**Arabidopsis thaliana Transducin family protein / WD-40 repeat family protein (SETH5)**

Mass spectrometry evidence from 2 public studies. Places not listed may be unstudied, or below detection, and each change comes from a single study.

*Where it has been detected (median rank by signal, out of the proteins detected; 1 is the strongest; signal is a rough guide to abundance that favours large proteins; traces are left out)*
* whole plant: rank 2700 of 10000 (1 study)

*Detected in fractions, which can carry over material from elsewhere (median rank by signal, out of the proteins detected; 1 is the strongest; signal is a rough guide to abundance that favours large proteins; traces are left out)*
* seed, polysomes: rank 1600 of 6400 (1 study)

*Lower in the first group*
* seeds of Arabidopsis thaliana accession Cvi-0 vs seeds of Arabidopsis thaliana accession Col-0 | Cvi-0 vs Col-0, imbibed seeds, monosomal fraction | 2.7x (n=3)
* seeds of Arabidopsis thaliana accession Cvi-0 vs seeds of Arabidopsis thaliana accession Col-0 | Cvi-0 vs Col-0, imbibed seeds, polysomal fraction | 1.9x (n=3)